== Metabolites in post-mortem liver from human infants under one year of age (1 to 195 of 587) ==

Liver tissue was taken at autopsy, within a day of death, from infants under one year old. The donors had no clinical diagnosis or medication affecting the liver, and the replication source may also have contributed fetal liver from stillbirths or terminated pregnancies. Small molecules were extracted and measured on an untargeted liquid chromatography–mass spectrometry platform combining reverse-phase separation in both ion modes with HILIC in negative ion mode. The study aimed to chart how liver metabolism matures from birth to adolescence, since this affects drug dosing in children.

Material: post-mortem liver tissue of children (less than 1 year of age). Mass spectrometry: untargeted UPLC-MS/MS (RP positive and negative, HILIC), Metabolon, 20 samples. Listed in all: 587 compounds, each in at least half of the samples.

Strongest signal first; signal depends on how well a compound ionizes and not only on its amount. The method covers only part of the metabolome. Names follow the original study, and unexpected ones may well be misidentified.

Palmitic acid
FA 18:1
Glutamic acid
Linoleic acid
Phenylalanine
Histidine
Stearic acid
Leucine
Lysine
Creatine
Isoleucine
Ornithine
Betaine
Carnitine
Proline
FA 20:4
Glutamine
Alanine
Glycerophosphocholine
Choline
Methionine
Palmitoleic acid
Valine
PC 16:0/18:1
PC 16:0/18:2
Tryptophan
Threonine
PC 16:0_20:4
Xanthine
Phosphate
Nicotinamide
Lactic acid
Phosphocholine
Tyrosine
PC 18:0/18:2 (tentative)
Linolenic acid
Malic acid
Myristic acid
Asparagine
Glycine
Serine
PC 18:0/20:4
DHA
PE 18:0/20:4
CAR 2:0
Aspartic acid
FA 20:3
Creatinine
Arginine
beta-Alanine
Deoxycarnitine
SM 34:1;O2
2-Aminobutyric acid
Glucose
Cystine
Cysteine
PC 16:0/16:0
PC 18:0/18:1
PC 16:0/16:1 (tentative)
PE 16:0/20:4 (tentative)
MG 18:1
MG 16:0
DG 18:1_18:2
Pipecolic acid
Cholesterol
LPC 16:0
PE 18:0/18:2 (tentative)
SM 42:2;O2 (tentative)
FA 22:5
PE 16:0/18:2
FA 20:2
DG 16:0_18:2 (tentative)
EPA
FA 22:4
ADMA or SDMA
PC 18:1/18:2 (tentative)
GABA
Cer 18:1;O2/16:0
SM 18:1;O2/22:0 (tentative)
CAR 3:0
FA 20:1
Kynurenine
SM 18:1;O2/18:0
Cystathionine
3-Aminoisobutyric acid
trans-4-Hydroxyproline
FA 17:0
PE 16:0/18:1
Mead acid
PS 18:0/20:4
Gluconic acid
Urea
PC 18:1_18:1 (tentative)
Uric acid
FA 12:0
LPC 18:0
1-Methylnicotinamide
Sphingosine
alpha-Tocopherol
LPE 16:0
FA 17:1
Threonic acid
SM 38:1;O2 (tentative)
PE 18:0/18:1
Uracil
Pyroglutamic acid
LPE 18:0
FA 14:1
Fumaric acid
Hypoxanthine
Methionine sulfoxide
2-Aminoadipic acid
Glyceric acid
Taurine
Inosine
MG 18:2
PE 18:1/18:2 (tentative)
Uridine
Phosphoethanolamine
Methylmalonic acid
Stachydrine
PE P-16:0/20:4 (tentative)
1-Methylhistidine
Pyridoxamine
SM 18:0;O2/16:0 (tentative)
PE P-18:0/20:4 (tentative)
Citrulline
Dimethylglycine
Erythronic acid (tentative)
CAR 16:0
PC 16:0/18:0
SM 42:3;O2 (tentative)
Guanine
N-Acetylmannosamine
FA 20:0
PC 18:2/18:2
Phe-Gly
SM 40:2;O2 (tentative)
Retinol
15-Methylpalmitic acid
Pyroglutamine (tentative)
PC 16:1/18:2 (tentative)
SM 18:1;O2/23:0 (tentative)
LPI 18:0
Putrescine
DG 16:1_18:1 (tentative)
Sphinganine
N6,N6,N6-Trimethyllysine
Cer 18:0;O2/16:0
Ascorbic acid
LPC 18:1
PC 18:2/20:4 (tentative)
Mannitol or Sorbitol
CAR 18:0
Gulonic acid (tentative)
3-Hydroxybutyrylcarnitine
Heme
PC 16:0_18:3 (tentative)
Taurochenodeoxycholic acid
Tryptophan betaine
Spermidine
Glutamic acid gamma-methyl ester
Cysteinylglycine
Hypotaurine
CAR 18:1
PE 18:1_18:1
S-Methylcysteine
myo-Inositol
SM 32:1;O2 (tentative)
Stearidonic acid
PS 18:0_18:2
CAR 4:0
Nicotinamide riboside
SM 34:2;O2 (tentative)
Glycerol
FA 19:1
Glycerophosphoethanolamine
Pro-Hyp-Pro
LPE 18:1
1-Methyladenosine
3'-CMP
Taurocholic acid
Isoleucylglycine
Glutarylcarnitine
Isocitric acid
Valylglycine
Guanosine
MG 16:1 (tentative)
Ribonic acid
Trigonelline
Ergothioneine
SM 36:2;O2
FA 22:1
PC P-16:0/16:0 (tentative)
Isobutyrylcarnitine

The most intense signals are long-chain fatty acids (palmitic, 18:1, linoleic, stearic and arachidonic acids), free amino acids, and choline and one-carbon metabolites such as betaine, carnitine, creatine and glycerophosphocholine. Urea-cycle intermediates such as ornithine also rank high. Signal intensity depends on how well each compound ionizes, and post-mortem delay can change labile metabolites such as glutathione, so ranks across different compounds are only a rough guide to their amounts.